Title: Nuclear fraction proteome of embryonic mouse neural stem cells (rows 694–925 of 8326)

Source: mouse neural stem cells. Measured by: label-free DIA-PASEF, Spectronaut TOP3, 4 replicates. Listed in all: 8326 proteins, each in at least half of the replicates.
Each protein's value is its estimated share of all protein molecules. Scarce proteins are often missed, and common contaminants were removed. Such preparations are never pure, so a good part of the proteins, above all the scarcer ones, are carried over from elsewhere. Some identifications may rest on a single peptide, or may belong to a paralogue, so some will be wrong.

Eif3b Eukaryotic translation initiation factor 3 subunit B | 260 ppm, known location: cytoplasm and stress granule
Ccbe1 Collagen and calcium-binding EGF domain-containing protein 1 | 260 ppm, known location: secreted
Plxnb2 Plexin-B2 | 260 ppm, known location: cell membrane
Skt Sickle tail protein | 260 ppm, known location: cytoplasm and cytoskeleton
Kpna3 Importin subunit alpha-4 | 260 ppm, known location: cytoplasm and nucleus
Sox3 Transcription factor SOX-3 | 260 ppm, known location: nucleus
Stag1 Cohesin subunit SA-1 | 260 ppm, known location: nucleus and chromosome
Dido1 Death-inducer obliterator 1 | 260 ppm, known location: cytoplasm and nucleus
Dclk1 Serine/threonine-protein kinase DCLK1 | 260 ppm
Rab10 Ras-related protein Rab-10 | 260 ppm, known location: cytoplasmic vesicle membrane and Golgi
Ywhah 14-3-3 protein eta | 260 ppm, known location: cytoplasm
Zc3h13 Zinc finger CCCH domain-containing protein 13 | 260 ppm, known location: nucleus and nucleoplasm
RTRAF RNA transcription, translation and transport factor protein | 260 ppm, known location: nucleus and cytoplasm
Kif5b Kinesin-1 heavy chain | 260 ppm, known location: cytoplasm and cytoskeleton
Ppih Peptidyl-prolyl cis-trans isomerase H | 260 ppm, known location: nucleus and cytoplasm
Smc2 Structural maintenance of chromosomes protein 2 | 250 ppm, known location: nucleus and cytoplasm
Sub1 Activated RNA polymerase II transcriptional coactivator p15 | 250 ppm, known location: nucleus
Thoc5 THO complex subunit 5 homolog | 250 ppm, known location: nucleus and cytoplasm
Yy1 Transcriptional repressor protein YY1 | 250 ppm, known location: nucleus and cytoplasm
Lmnb2 Lamin-B2 | 250 ppm, known location: nucleus
Ddx3x ATP-dependent RNA helicase DDX3X | 250 ppm, known location: cell membrane and nucleus
Srprb Signal recognition particle receptor subunit beta | 250 ppm, known location: endoplasmic reticulum
Smndc1 Survival of motor neuron-related-splicing factor 30 | 250 ppm, known location: nucleus and cajal body
Cul4a Cullin-4A | 250 ppm
Ak2 Adenylate kinase 2, mitochondrial | 250 ppm, known location: mitochondrion
Ap2a1 AP-2 complex subunit alpha-1 | 250 ppm, known location: cell membrane and membrane
Sdhb Succinate dehydrogenase [ubiquinone] iron-sulfur subunit, mitochondrial | 250 ppm, known location: mitochondrion
Gtf3c5 General transcription factor 3C polypeptide 5 | 250 ppm, known location: nucleus
Erp29 Endoplasmic reticulum resident protein 29 | 250 ppm, known location: endoplasmic reticulum and melanosome
Ncbp1 Nuclear cap-binding protein subunit 1 | 250 ppm, known location: nucleus and cytoplasm
Nfyb Nuclear transcription factor Y subunit beta | 250 ppm, known location: nucleus
Vars1 Valine--tRNA ligase | 250 ppm
Brpf1 Peregrin | 250 ppm, known location: nucleus and chromosome
Srsf9 Serine/arginine-rich splicing factor 9 | 250 ppm, known location: nucleus
Banf1 Barrier-to-autointegration factor | 250 ppm, known location: nucleus and chromosome
Gnao1 Guanine nucleotide-binding protein G(o) subunit alpha | 250 ppm, known location: cell membrane and membrane
Plpp3 Phospholipid phosphatase 3 | 250 ppm, known location: cell membrane and basolateral cell membrane
Tbl3 Transducin beta-like protein 3 | 250 ppm, known location: nucleus and nucleolus
Csnk1a1 Casein kinase I isoform alpha | 240 ppm, known location: cytoplasm and cytoskeleton
Xpo1 Exportin-1 | 240 ppm, known location: cytoplasm and nucleus
Dync1i2 Cytoplasmic dynein 1 intermediate chain 2 | 240 ppm, known location: cytoplasm and cytoskeleton
Chtop Chromatin target of PRMT1 protein | 240 ppm, known location: nucleus and nucleolus
Rpl22l1 Ribosomal protein eL22-like 1 | 240 ppm
Tmed10 Transmembrane emp24 domain-containing protein 10 | 240 ppm, known location: endoplasmic reticulum and Golgi
Syne2 Nesprin-2 | 240 ppm, known location: nucleus and sarcoplasmic reticulum membrane
Wdr33 pre-mRNA 3' end processing protein WDR33 | 240 ppm, known location: nucleus
Cyc1 Cytochrome c1, heme protein, mitochondrial | 240 ppm, known location: mitochondrion
Nanp N-acylneuraminate-9-phosphatase | 240 ppm
Gnb4 Guanine nucleotide-binding protein subunit beta-4 | 240 ppm
IntS13 Integrator complex subunit 13 | 240 ppm, known location: nucleus and cytoplasm
Rpl21 Large ribosomal subunit protein eL21 | 240 ppm, known location: cytoplasm and cytosol
Actr1a Alpha-centractin | 240 ppm, known location: cytoplasm and cytoskeleton
Morf4l2 Mortality factor 4-like protein 2 | 240 ppm, known location: nucleus
Rab18 Ras-related protein Rab-18 | 240 ppm, known location: endoplasmic reticulum and Golgi
Rtcb RNA-splicing ligase RtcB homolog | 240 ppm, known location: nucleus and cytoplasm
Stt3a Dolichyl-diphosphooligosaccharide--protein glycosyltransferase subunit STT3A | 240 ppm, known location: endoplasmic reticulum
Pbx1 Pre-B-cell leukemia transcription factor 1 | 240 ppm, known location: nucleus
Fam98b Protein FAM98B | 240 ppm, known location: nucleus and cytoplasm
Timm13 Mitochondrial import inner membrane translocase subunit Tim13 | 240 ppm, known location: mitochondrion
Gtf3c1 General transcription factor 3C polypeptide 1 | 240 ppm, known location: nucleus
Baz1a Bromodomain adjacent to zinc finger domain protein 1A | 240 ppm, known location: nucleus
Stt3b Dolichyl-diphosphooligosaccharide--protein glycosyltransferase subunit STT3B | 240 ppm, known location: endoplasmic reticulum
Eif4g2 Eukaryotic translation initiation factor 4 gamma 2 | 230 ppm
Prdx2 Peroxiredoxin-2 | 230 ppm, known location: cytoplasm
Nup37 Nucleoporin Nup37 | 230 ppm, known location: chromosome and centromere
Dnaja1 DnaJ homolog subfamily A member 1 | 230 ppm, known location: membrane and cytoplasm
Palm Paralemmin-1 | 230 ppm, known location: cell membrane and cell projection
Ints1 Integrator complex subunit 1 | 230 ppm, known location: nucleus
Srek1 Splicing regulatory glutamine/lysine-rich protein 1 | 230 ppm, known location: nucleus
Kars1 Lysine--tRNA ligase | 230 ppm, known location: cytoplasm and cytosol
Polr2l DNA-directed RNA polymerases I, II, and III subunit RPABC5 | 230 ppm, known location: nucleus and nucleolus
Atp13a1 Endoplasmic reticulum transmembrane helix translocase | 230 ppm, known location: endoplasmic reticulum
Dars1 Aspartate--tRNA ligase, cytoplasmic | 230 ppm, known location: cytoplasm
Smarcd1 SWI/SNF-related matrix-associated actin-dependent regulator of chromatin subfamily D member 1 | 230 ppm, known location: nucleus
Cdkn2aip CDKN2A-interacting protein | 230 ppm, known location: nucleus and nucleoplasm
Kifc1 Kinesin-like protein KIFC1 | 230 ppm, known location: nucleus and cytoplasm
Rpl3 Large ribosomal subunit protein uL3 | 230 ppm, known location: nucleus and nucleolus
Ube2i SUMO-conjugating enzyme UBC9 | 230 ppm, known location: nucleus and cytoplasm
Eif3l Eukaryotic translation initiation factor 3 subunit L | 230 ppm, known location: cytoplasm
Nup88 Nuclear pore complex protein Nup88 | 230 ppm, known location: nucleus and nuclear pore complex
Armc10 Armadillo repeat-containing protein 10 | 230 ppm, known location: endoplasmic reticulum and mitochondrion
Cwc15 Spliceosome-associated protein CWC15 homolog | 230 ppm, known location: nucleus
Prdx3 Thioredoxin-dependent peroxide reductase, mitochondrial | 230 ppm, known location: mitochondrion and cytoplasm
Csnk2b Casein kinase II subunit beta | 230 ppm, known location: nucleus
Cstf2t Cleavage stimulation factor subunit 2 tau variant | 230 ppm, known location: nucleus
Ints3 Integrator complex subunit 3 | 230 ppm, known location: nucleus and cytoplasm
Smpd4 Sphingomyelin phosphodiesterase 4 | 230 ppm, known location: endoplasmic reticulum and Golgi
Evl Ena/VASP-like protein | 230 ppm, known location: cytoplasm and cytoskeleton
Cfl1 Cofilin-1 | 230 ppm, known location: nucleus and cytoplasm
Dcakd Dephospho-CoA kinase domain-containing protein | 230 ppm
Rap1a Ras-related protein Rap-1A | 230 ppm, known location: cell membrane and cell junction
Polr2e DNA-directed RNA polymerases I, II, and III subunit RPABC1 | 230 ppm, known location: nucleus and nucleolus
Abcd3 ATP-binding cassette sub-family D member 3 | 230 ppm, known location: peroxisome
Rps27 Small ribosomal subunit protein eS27 | 230 ppm, known location: cytoplasm and nucleus
Cyb5b Cytochrome b5 type B | 220 ppm, known location: mitochondrion
Znf706 Zinc finger protein 706 | 220 ppm, known location: cytoplasm and nucleus
Elavl4 ELAV-like protein 4 | 220 ppm, known location: cytoplasm and perikaryon
Cbx2 Chromobox protein homolog 2 | 220 ppm, known location: nucleus and chromosome
Nfib Nuclear factor 1 B-type | 220 ppm, known location: nucleus
Ufd1 Ubiquitin recognition factor in ER-associated degradation protein 1 | 220 ppm, known location: nucleus and cytoplasm
Tjp2 Tight junction protein 2 | 220 ppm, known location: cell junction and adherens junction
Stoml2 Stomatin-like protein 2, mitochondrial | 220 ppm, known location: cell membrane and mitochondrion
Ssbp3 Single-stranded DNA-binding protein 3 | 220 ppm, known location: nucleus
Rad50 DNA repair protein RAD50 | 220 ppm, known location: nucleus and chromosome
Septin3 Neuronal-specific septin-3 | 220 ppm, known location: cytoplasm and cytoskeleton
Capzb F-actin-capping protein subunit beta | 220 ppm, known location: cytoplasm and cytoskeleton
Ash2l Set1/Ash2 histone methyltransferase complex subunit ASH2 | 220 ppm, known location: nucleus
Bcl11b B-cell lymphoma/leukemia 11B | 220 ppm, known location: nucleus
Vapb Vesicle-associated membrane protein-associated protein B | 220 ppm, known location: endoplasmic reticulum
Cyth1 Cytohesin-1 | 220 ppm, known location: cell membrane and cytoplasm
Zc3h14 Zinc finger CCCH domain-containing protein 14 | 220 ppm, known location: nucleus
Zdbf2 DBF4-type zinc finger-containing protein 2 homolog | 220 ppm
Prc1 Protein regulator of cytokinesis 1 | 220 ppm, known location: nucleus and cytoplasm
Rprd1a Regulation of nuclear pre-mRNA domain-containing protein 1A | 220 ppm, known location: nucleus
Ints11 Integrator complex subunit 11 | 220 ppm, known location: nucleus and cytoplasm
Rab11b Ras-related protein Rab-11B | 220 ppm, known location: recycling endosome membrane and cytoplasmic vesicle
Nfix Nuclear factor 1 X-type | 220 ppm, known location: nucleus
Cand1 Cullin-associated NEDD8-dissociated protein 1 | 220 ppm, known location: cytoplasm and nucleus
Llgl1 Lethal(2) giant larvae protein homolog 1 | 220 ppm, known location: early endosome membrane and Golgi
Chd7 Chromodomain-helicase-DNA-binding protein 7 | 220 ppm, known location: nucleus
Noc2l Nucleolar complex protein 2 homolog | 220 ppm, known location: nucleus and nucleoplasm
Phf6 PHD finger protein 6 | 220 ppm, known location: nucleus and nucleolus
Olfml2b Olfactomedin-like protein 2B | 220 ppm, known location: secreted
Hspe1 10 kDa heat shock protein, mitochondrial | 220 ppm, known location: mitochondrion
Cat Catalase | 220 ppm, known location: peroxisome
Vdac2 Non-selective voltage-gated ion channel VDAC2 | 220 ppm, known location: mitochondrion and membrane
Dpysl5 Dihydropyrimidinase-related protein 5 | 220 ppm, known location: cytoplasm
Sox2 Transcription factor SOX-2 | 220 ppm, known location: nucleus and cytoplasm
Mest Mesoderm-specific transcript protein | 220 ppm, known location: endoplasmic reticulum
Wdr76 WD repeat-containing protein 76 | 220 ppm
Ddx47 Probable ATP-dependent RNA helicase DDX47 | 220 ppm, known location: nucleus and nucleolus
Dhx36 ATP-dependent DNA/RNA helicase DHX36 | 210 ppm, known location: nucleus and cytoplasm
Epb41 Protein 4.1 | 210 ppm, known location: nucleus and cytoplasm
Trrap Transformation/transcription domain-associated protein | 210 ppm, known location: nucleus
Ppp2ca Serine/threonine-protein phosphatase 2A catalytic subunit alpha isoform | 210 ppm, known location: cytoplasm and nucleus
Rpl26 Large ribosomal subunit protein uL24 | 210 ppm, known location: cytoplasm
Sugp1 SURP and G-patch domain-containing protein 1 | 210 ppm, known location: nucleus
Eif3a Eukaryotic translation initiation factor 3 subunit A | 210 ppm, known location: cytoplasm and cytoskeleton
Nol11 Nucleolar protein 11 | 210 ppm, known location: nucleus and nucleolus
Ppig Peptidyl-prolyl cis-trans isomerase G | 210 ppm, known location: nucleus
Nsd2 Histone-lysine N-methyltransferase NSD2 | 210 ppm, known location: nucleus and chromosome
Gtf3c2 General transcription factor 3C polypeptide 2 | 210 ppm, known location: nucleus
Lonp1 Lon protease homolog, mitochondrial | 210 ppm, known location: mitochondrion
Exosc2 Exosome complex component RRP4 | 210 ppm, known location: cytoplasm and nucleus
Ncbp2 Nuclear cap-binding protein subunit 2 | 210 ppm, known location: nucleus and cytoplasm
Myh10 Myosin-10 | 210 ppm, known location: cell projection and lamellipodium
Cox7c Cytochrome c oxidase subunit 7C, mitochondrial | 210 ppm, known location: mitochondrion
Ppp1r8 Nuclear inhibitor of protein phosphatase 1 | 210 ppm, known location: nucleus
Trir Telomerase RNA component interacting RNase | 210 ppm
Rbbp6 E3 ubiquitin-protein ligase RBBP6 | 210 ppm, known location: nucleus and nucleolus
Rcn1 Reticulocalbin-1 | 210 ppm, known location: endoplasmic reticulum
Atp5mj ATP synthase F(0) complex subunit j, mitochondrial | 210 ppm, known location: mitochondrion
Ipo5 Importin-5 | 210 ppm, known location: cytoplasm and nucleus
Nup85 Nuclear pore complex protein Nup85 | 210 ppm, known location: nucleus and nuclear pore complex
Ints12 Integrator complex subunit 12 | 210 ppm, known location: nucleus
Nup210 Nuclear pore membrane glycoprotein 210 | 210 ppm, known location: nucleus and nuclear pore complex
Rps26 Small ribosomal subunit protein eS26 | 210 ppm, known location: cytoplasm and cytosol
Ncapd2 Condensin complex subunit 1 | 210 ppm, known location: nucleus and cytoplasm
Virma Protein virilizer homolog | 210 ppm, known location: nucleus and nucleoplasm
Gapdh Glyceraldehyde-3-phosphate dehydrogenase | 210 ppm, known location: cytoplasm and cytosol
Oat Ornithine aminotransferase, mitochondrial | 210 ppm, known location: mitochondrion
Cenpv Centromere protein V | 210 ppm, known location: chromosome and centromere
Sepsecs O-phosphoseryl-tRNA(Sec) selenium transferase | 210 ppm, known location: cytoplasm
Znf48 Zinc finger protein 48 | 200 ppm, known location: nucleus
Phf2 Lysine-specific demethylase PHF2 | 200 ppm, known location: nucleus and nucleolus
Ddx50 ATP-dependent RNA helicase DDX50 | 200 ppm, known location: nucleus and nucleolus
Pgam5 Serine/threonine-protein phosphatase PGAM5, mitochondrial | 200 ppm, known location: mitochondrion
Wtap Pre-mRNA-splicing regulator WTAP | 200 ppm, known location: nucleus and nucleoplasm
Utp18 U3 small nucleolar RNA-associated protein 18 homolog | 200 ppm, known location: nucleus and nucleolus
Usp3 Ubiquitin carboxyl-terminal hydrolase 3 | 200 ppm, known location: nucleus and cytoplasm
Spag5 Sperm-associated antigen 5 | 200 ppm, known location: cytoplasm and cytoskeleton
Wdr75 WD repeat-containing protein 75 | 200 ppm, known location: nucleus and nucleolus
Etfb Electron transfer flavoprotein subunit beta | 200 ppm, known location: mitochondrion
Por NADPH--cytochrome P450 reductase | 200 ppm, known location: endoplasmic reticulum
Zbtb17 Zinc finger and BTB domain-containing protein 17 | 200 ppm, known location: nucleus
Rnmt mRNA cap guanine-N(7) methyltransferase | 200 ppm, known location: nucleus
Ctr9 RNA polymerase-associated protein CTR9 homolog | 200 ppm, known location: nucleus
Rbm42 RNA-binding protein 42 | 200 ppm, known location: nucleus and cytoplasm
Nr2e1 Nuclear receptor subfamily 2 group E member 1 | 200 ppm, known location: nucleus
Safb2 Scaffold attachment factor B2 | 200 ppm, known location: cytoplasm and nucleus
Rbbp5 Retinoblastoma-binding protein 5 | 200 ppm, known location: nucleus
Brd2 Bromodomain-containing protein 2 | 200 ppm, known location: nucleus and chromosome
Bod1l Biorientation of chromosomes in cell division protein 1-like 1 | 200 ppm, known location: chromosome
Prpf38b Pre-mRNA-splicing factor 38B | 200 ppm, known location: nucleus
Zc3h11a Zinc finger CCCH domain-containing protein 11A | 200 ppm, known location: nucleus
Tpt1 Translationally-controlled tumor protein | 200 ppm, known location: cytoplasm
Kif2a Kinesin-like protein KIF2A | 200 ppm, known location: cytoplasm and cytoskeleton
Thoc6 THO complex subunit 6 homolog | 200 ppm, known location: nucleus
Ndufs1 NADH-ubiquinone oxidoreductase 75 kDa subunit, mitochondrial | 200 ppm, known location: mitochondrion
Scaf4 SR-related and CTD-associated factor 4 | 200 ppm, known location: nucleus
Zeb2 Zinc finger E-box-binding homeobox 2 | 200 ppm, known location: nucleus and chromosome
Sec61a1 Protein transport protein Sec61 subunit alpha isoform 1 | 200 ppm, known location: endoplasmic reticulum
Bri3bp BRI3-binding protein | 200 ppm, known location: mitochondrion
Erlin2 Erlin-2 | 200 ppm, known location: endoplasmic reticulum
Xrcc1 DNA repair protein XRCC1 | 200 ppm, known location: nucleus and chromosome
Nrf1 Nuclear respiratory factor 1 | 200 ppm, known location: nucleus
Dync1li2 Cytoplasmic dynein 1 light intermediate chain 2 | 200 ppm, known location: cytoplasm and cytoskeleton
Abcf2 ATP-binding cassette sub-family F member 2 | 200 ppm
Ywhab 14-3-3 protein beta/alpha | 200 ppm, known location: cytoplasm and melanosome
Nol7 U3 small nucleolar RNA-associated protein NOL7 | 200 ppm, known location: nucleus and nucleolus
Ints10 Integrator complex subunit 10 | 200 ppm, known location: nucleus
Igf2bp2 Insulin-like growth factor 2 mRNA-binding protein 2 | 200 ppm, known location: nucleus and cytoplasm
Kpna4 Importin subunit alpha-3 | 200 ppm, known location: cytoplasm and nucleus
Aifm1 Apoptosis-inducing factor 1, mitochondrial | 200 ppm, known location: mitochondrion and cytoplasm
Exosc4 Exosome complex component RRP41 | 200 ppm, known location: cytoplasm and nucleus
Tpp2 Tripeptidyl-peptidase 2 | 200 ppm, known location: cytoplasm and nucleus
Rab14 Ras-related protein Rab-14 | 200 ppm, known location: recycling endosome and early endosome membrane
Dpf2 Zinc finger protein ubi-d4 | 200 ppm, known location: nucleus and cytoplasm
Ctdspl2 CTD small phosphatase-like protein 2 | 200 ppm
Ckb Creatine kinase B-type | 200 ppm, known location: cytoplasm and cytosol
Men1 Menin | 190 ppm, known location: nucleus
Nrm Nurim | 190 ppm, known location: nucleus
Ppme1 Protein phosphatase methylesterase 1 | 190 ppm
Ndufa13 NADH dehydrogenase [ubiquinone] 1 alpha subcomplex subunit 13 | 190 ppm, known location: mitochondrion and nucleus
Arid4b AT-rich interactive domain-containing protein 4B | 190 ppm, known location: nucleus
Eif3c Eukaryotic translation initiation factor 3 subunit C | 190 ppm, known location: cytoplasm
Ndufs3 NADH dehydrogenase [ubiquinone] iron-sulfur protein 3, mitochondrial | 190 ppm, known location: mitochondrion
Rfx3 Transcription factor RFX3 | 190 ppm, known location: nucleus
Ezr Ezrin | 190 ppm, known location: apical cell membrane and cell projection
Rpl30 Large ribosomal subunit protein eL30 | 190 ppm, known location: cytoplasm
Stag2 Cohesin subunit SA-2 | 190 ppm, known location: nucleus and chromosome
Ppwd1 Peptidylprolyl isomerase domain and WD repeat-containing protein 1 | 190 ppm, known location: nucleus
Mak16 Protein MAK16 homolog | 190 ppm, known location: nucleus and nucleolus
Dnttip2 Deoxynucleotidyltransferase terminal-interacting protein 2 | 190 ppm, known location: nucleus and nucleolus
Ep400 E1A-binding protein p400 | 190 ppm, known location: nucleus
Jam3 Junctional adhesion molecule C | 190 ppm, known location: cell membrane and cell junction
Mocs3 Adenylyltransferase and sulfurtransferase MOCS3 | 190 ppm, known location: cytoplasm and cytosol
Nipbl Nipped-B-like protein | 190 ppm, known location: nucleus and chromosome
Nucks1 Nuclear ubiquitous casein and cyclin-dependent kinase substrate 1 | 190 ppm, known location: nucleus and chromosome
Phc2 Polyhomeotic-like protein 2 | 190 ppm, known location: nucleus
Kif11 Kinesin-like protein KIF11 | 190 ppm, known location: cytoplasm and cytoskeleton
Fip1l1 Pre-mRNA 3'-end-processing factor FIP1 | 190 ppm, known location: nucleus